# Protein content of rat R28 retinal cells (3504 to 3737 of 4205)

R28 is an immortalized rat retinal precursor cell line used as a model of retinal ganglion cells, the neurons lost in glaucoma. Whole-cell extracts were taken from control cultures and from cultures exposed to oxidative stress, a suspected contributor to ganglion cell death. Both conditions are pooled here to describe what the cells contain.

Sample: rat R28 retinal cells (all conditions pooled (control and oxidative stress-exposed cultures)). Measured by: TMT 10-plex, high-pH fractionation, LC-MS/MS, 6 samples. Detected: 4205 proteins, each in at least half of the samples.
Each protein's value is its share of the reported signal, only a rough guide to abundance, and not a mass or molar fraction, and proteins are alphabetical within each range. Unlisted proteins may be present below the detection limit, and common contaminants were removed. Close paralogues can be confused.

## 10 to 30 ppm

| symbol | name |
| --- | --- |
| Aars2 | alanine--tRNA ligase |
| Abcb6 | ATP-binding cassette sub-family B member 6 |
| Abhd17b | Alpha/beta hydrolase domain-containing protein 17B |
| Abi2 | Abl-interactor 2 |
| Adcy6 | Adenylate cyclase type 6 |
| Agpat6 | Glycerol-3-phosphate acyltransferase 4 |
| Akap1 | A kinase (PRKA) anchor protein 1, isoform CRA_a |
| Angel2 | Angel homolog 2 |
| Ankhd1 | Ankyrin repeat and KH domain-containing 1 |
| Ankrd28 | Ankyrin repeat domain 28 |
| Aplp2 | Amyloid beta precursor-like protein 2 |
| Arid1b | AT-rich interaction domain 1B |
| Arl2 | ADP-ribosylation factor-like protein 2 |
| Armc8 | Armadillo repeat-containing protein 8 |
| Arpin | Arpin |
| Atg16l1 | Autophagy-related 16-like 1 |
| Atg5 | Autophagy protein 5 |
| Atp9a | Phospholipid-transporting ATPase |
| Baz2a | Bromodomain adjacent to zinc finger domain, 2A |
| Bcl7a | B-cell CLL/lymphoma 7 protein family member A |
| Brd8 | Bromodomain-containing 8 |
| Camsap1 | Calmodulin-regulated spectrin-associated protein 1 |
| Cbl | E3 ubiquitin-protein ligase CBL |
| Ccdc115 | Coiled-coil domain-containing 115 |
| Ccdc12 | Coiled-coil domain containing 12 (Predicted), isoform CRA_a |
| Ccdc22 | Coiled-coil domain-containing protein 22 |
| Ccdc43 | Coiled-coil domain-containing protein 43 |
| Ccdc90b | Coiled-coil domain-containing protein 90B, mitochondrial |
| Cdc20 | Cell division cycle protein 20 homolog |
| Cdca2 | Cell division cycle-associated 2 |
| Cdh13 | Cadherin-13 |
| Cdk19 | Cell division cycle 2-like 6 (CDK8-like) (Predicted), isoform CRA_d |
| Cebpb | CCAAT/enhancer-binding protein |
| Celf2 | CUGBP Elav-like family member 2 |
| Cers6 | Ceramide synthase 6 |
| Chuk | IkappaB kinase |
| Clasrp | CLK4-associating serine/arginine-rich protein |
| Clk3 | Dual-specificity protein kinase CLK3 |
| Clptm1l | CLPTM1-like |
| Cnot10 | CCR4-NOT transcription complex subunit 10 |
| Cnot7 | CCR4-NOT transcription complex subunit 7 |
| Col6a1 | Collagen type VI alpha 1 chain |
| Coq6 | Ubiquinone biosynthesis monooxygenase COQ6, mitochondrial |
| Cox17 | Cytochrome C oxidase assembly protein COX17 |
| Crlf3 | Cytokine receptor-like factor 3 |
| Cwf19l2 | CWF19-like cell cycle control factor 2 |
| Dad1 | Dolichyl-diphosphooligosaccharide--protein glycosyltransferase subunit DAD1 |
| Dcun1d3 | DCN1-like protein |
| Ddr2 | receptor protein-tyrosine kinase |
| Decr2 | Nucleoside diphosphate kinase, mitochondrial |
| Dip2b | Disco-interacting protein 2 homolog B |
| Dnaaf5 | Dynein, axonemal, assembly factor 5 |
| Dnaja4 | DnaJ (Hsp40) homolog, subfamily A, member 4 |
| Dscc1 | Sister chromatid cohesion protein DCC1 |
| E2f3 | E2F transcription factor 3 |
| Edil3 | EGF-like repeats and discoidin domains 3 |
| Efnb2 | Ephrin B2 |
| Ehmt1 | Euchromatic histone lysine methyltransferase 1 |
| Enpp1 | Ectonucleotide pyrophosphatase/phosphodiesterase 1, isoform CRA_a |
| Epb41l1 | Band 4.1-like protein 1 |
| Eppk1 | Epiplakin 1 |
| Erc2 | ERC protein 2 |
| Ercc2 | General transcription and DNA repair factor IIH helicase subunit XPD |
| Exoc6b | Exocyst complex component |
| Ext1 | Exostosin-1 |
| Fanci | FA complementation group I |
| Fhod1 | Formin homology 2 domain-containing 1 |
| Fmnl1 | Formin-like 1 |
| Fosb | Fos-related antigen 2 |
| Fyco1 | FYVE and coiled-coil domain autophagy adaptor 1 |
| Galnt4 | Polypeptide N-acetylgalactosaminyltransferase |
| Gatad2a | GATA zinc finger domain-containing 2A |
| Gcsh | Glycine cleavage system H protein |
| Gfpt2 | glutamine--fructose-6-phosphate transaminase (isomerizing) |
| Gja1 | Gap junction protein |
| Gna11 | Guanine nucleotide-binding protein subunit alpha-11 |
| Gnl1 | Guanine nucleotide-binding protein-like 1 |
| Gosr1 | Golgi SNAP receptor complex member 1 |
| Gpatch1 | G patch domain containing 1 (Predicted), isoform CRA_a |
| Gramd4 | GRAM domain-containing 4 |
| Hagh | Hydroxyacylglutathione hydrolase, mitochondrial |
| Hbs1l | HBS1-like protein |
| Hdac3 | Histone deacetylase |
| Hip1r | Hip1r protein |
| Hirip3 | HIRA-interacting protein 3 |
| Hmbox1 | Homeobox-containing 1 |
| Homer3 | Homer protein homolog 3 |
| Hsf1 | Heat shock transcription factor 1 |
| Hspb1 | Heat shock protein beta-1 |
| Idi1 | isopentenyl-diphosphate Delta-isomerase |
| Ift140 | Intraflagellar transport 140 |
| Ing2 | Inhibitor of growth protein |
| Itgb3bp | Centromere protein R |
| Jmjd6 | Bifunctional arginine demethylase and lysyl-hydroxylase JMJD6 |
| Kat2b | Histone acetyltransferase |
| Kirrel1 | Kin of IRRE-like protein 1 |
| Kpna1 | Importin subunit alpha |
| Kras | V-Ki-ras2 Kirsten rat sarcoma viral oncogene homolog |
| Lin54 | Protein lin-54 homolog |
| LOC100363716 | MLP3B protein |
| LOC100911993 | ubiquitinyl hydrolase 1 |
| LOC679087 | RNA-binding protein 12B-A-like |
| LOC684270 | Similar to isochorismatase domain-containing 2 |
| Lonp2 | Lon protease homolog 2, peroxisomal |
| Lsm11 | LSM11, U7 small nuclear RNA-associated |
| Maea | E3 ubiquitin-protein transferase MAEA |
| Mak16 | Protein MAK16 homolog |
| Map4k5 | Mitogen-activated protein kinase kinase kinase kinase 5 |
| Map7d1 | MAP7 domain-containing protein 1 |
| Mb21d2 | Mab-21 domain-containing 2 |
| Mecr | Enoyl-[acyl-carrier-protein] reductase, mitochondrial |
| Med13l | Mediator of RNA polymerase II transcription subunit 13 |
| Megf8 | Multiple epidermal growth factor-like domains protein 8 |
| Mff | Mitochondrial fission factor |
| Mfn1 | Mitofusin-1 |
| Mlf2 | Myeloid leukemia factor 2 |
| Mrpl17 | 39S ribosomal protein L17, mitochondrial |
| Mrps2 | Mitochondrial ribosomal protein S2 |
| Msto1 | Protein misato homolog 1 |
| Mtpap | Mitochondrial poly(A) polymerase |
| Mycbp | Myc-binding protein |
| Myl9 | Myl9 protein |
| Nagk | N-acetyl-D-glucosamine kinase |
| Ncstn | Nicastrin |
| Necap2 | Adaptin ear-binding coat-associated protein 2 |
| Nedd4l | E3 ubiquitin-protein ligase |
| Nelfb | Negative elongation factor complex member B |
| Nes | Nestin |
| Nfu1 | NFU1 iron-sulfur cluster scaffold homolog, mitochondrial |
| Nfya | Nuclear transcription factor Y subunit |
| Nhlrc2 | NHL repeat-containing 2 |
| Nip30 | NEFA-interacting nuclear protein NIP30 |
| Nisch | Nischarin |
| Nmnat3 | nicotinamide-nucleotide adenylyltransferase |
| Nrp1 | Neuropilin |
| Nudcd1 | NudC domain-containing protein 1 |
| Otud7b | ubiquitinyl hydrolase 1 |
| Pde4dip | Myomegalin |
| Pdlim4 | PDZ and LIM domain protein 4 |
| Pdxdc1 | Pyridoxal-dependent decarboxylase domain-containing 1 |
| Pea15 | Astrocytic phosphoprotein PEA-15 |
| Phf23 | PHD finger protein 23 |
| Plscr3 | Phospholipid scramblase |
| Pnp | Purine nucleoside phosphorylase |
| Pomgnt1 | Alpha-1,3-mannosyl-glycoprotein 2-beta-N-acetylglucosaminyltransferase |
| Pomk | Protein O-mannose kinase |
| Ppp2r5e | Serine/threonine-protein phosphatase 2A 56 kDa regulatory subunit |
| Ppp4c | Serine/threonine-protein phosphatase |
| Praf2 | PRA1 family protein |
| Ptpn2 | Tyrosine-protein phosphatase non-receptor type |
| Ptprm | protein-tyrosine-phosphatase |
| Pwp1 | PWP1 homolog, endonuclein |
| Pxk | PX domain-containing protein kinase-like protein |
| Rab33b | RAB33B, member RAS oncogene family |
| Rab4b | Ras-related protein Rab-4B |
| Ranbp6 | RAN-binding protein 6 |
| Rasa1 | RAS p21 protein activator 1, isoform CRA_c |
| Rfx1 | Regulatory factor X1 |
| RGD1307235 | RAB11-binding and LisH domain, coiled-coil and HEAT repeat-containing |
| RGD1310335 | Cellular inhibitor of PP2A |
| RGD1311747 | Histone PARylation factor 1 |
| RGD1562161 | BCLAF1 and THRAP3 family member 3 |
| Rgs10 | Regulator of G-protein-signaling 10 |
| Ring1 | E3 ubiquitin-protein ligase RING1 |
| Robo1 | Roundabout homolog 1 |
| Rps6ka1 | Ribosomal protein S6 kinase |
| Rrm2 | Ribonucleoside-diphosphate reductase subunit M2 |
| Samd9 | Sterile alpha motif domain-containing 9 |
| Samhd1 | Deoxynucleoside triphosphate triphosphohydrolase SAMHD1 |
| Sbf1 | SET-binding factor 1 |
| Scai | Suppressor of cancer cell invasion |
| Scfd2 | Sec1 family domain-containing 2 |
| Sepn1 | Selenoprotein N |
| Setd3 | protein-histidine N-methyltransferase |
| Sh3pxd2b | SH3 and PX domains 2B |
| Slc27a3 | Solute carrier family 27 (Fatty acid transporter), member 3 (Predicted) |
| Slc4a2 | Anion exchange protein |
| Smg1 | non-specific serine/threonine protein kinase |
| Smyd3 | SET and MYND domain-containing 3 |
| Snx27 | Sorting nexin-27 |
| Sod2 | Superoxide dismutase |
| Spg20 | Spartin |
| Srpk1 | SRSF protein kinase 1 |
| Stard13 | StAR-related lipid transfer domain-containing 13 |
| Stk3 | non-specific serine/threonine protein kinase |
| Sulf1 | Extracellular sulfatase Sulf-1 |
| Sulf2 | Sulfatase 2 |
| Tacc2 | Transforming, acidic coiled-coil-containing protein 2 |
| Tbc1d10b | TBC1 domain family, member 10b |
| Tbca | Tubulin-specific chaperone A |
| Tbcd | Tubulin-specific chaperone D |
| Tenm3 | Teneurin transmembrane protein 3 |
| Tfap2c | Transcription factor AP-2 gamma |
| Tfdp1 | Transcription factor |
| Timm17a | Mitochondrial import inner membrane translocase subunit TIM17 |
| Tlk2 | Tousled-like kinase 2 |
| Tnrc6b | Trinucleotide repeat-containing adaptor 6B |
| Top3a | DNA topoisomerase |
| Tra2a | Tra2a protein |
| Trappc6b | Trafficking protein particle complex 6B (Predicted) |
| Trmt1l | TRMT1-like protein |
| Ttc7b | Tetratricopeptide repeat domain 7B |
| Ttc9c | Tetratricopeptide repeat protein 9C |
| Tubb4a | Tubulin beta chain |
| Ubr1 | E3 ubiquitin-protein ligase |
| Usp8 | Ubiquitin-specific peptidase 8 |
| Vezf1 | Vascular endothelial zinc finger 1 |
| Vps28 | Vacuolar protein sorting-associated protein 28 homolog |
| Vps33b | Vacuolar protein sorting-associated protein 33B |
| Vps39 | Vps39 protein |
| Washc1 | WASH complex subunit 1 |
| Wdfy3 | WD repeat and FYVE domain-containing 3 |
| Wdr37 | WD repeat domain 37 |
| Wdr83 | Similar to RIKEN cDNA 1500041N16, isoform CRA_a |
| XAF1 | XIAP-associated factor 1 |
| Xpo4 | Exportin 4 |
| Zak | Mitogen-activated protein kinase kinase kinase 20 |
| Zc3h8 | Zinc finger CCCH type-containing 8 |
| Zeb2 | Zinc finger E-box-binding homeobox 2 |
| Zfp384 | Zinc finger protein 384 |
| Zfp629 | Zinc finger protein 629 |
| Zfx | Zinc finger protein X-linked |
| Zzz3 | Zinc finger, ZZ-type-containing 3 |

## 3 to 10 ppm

| gene | description |
| --- | --- |
| Cdk9 | Cyclin-dependent kinase 9 |
| Cds2 | Phosphatidate cytidylyltransferase |
| Coro2b | Coronin |
| Ebag9 | Receptor-binding cancer antigen expressed on SiSo cells |
| Fmnl2 | Formin-like 2 |
| Ikbkb | IkappaB kinase |
| Impact | Protein IMPACT |
| LOC100359503 | 40S ribosomal protein S28 |
| Mapre2 | Microtubule-associated protein RP/EB family member 2 |
| Mcrs1 | Microspherule protein 1 |
| Usp3 | ubiquitinyl hydrolase 1 |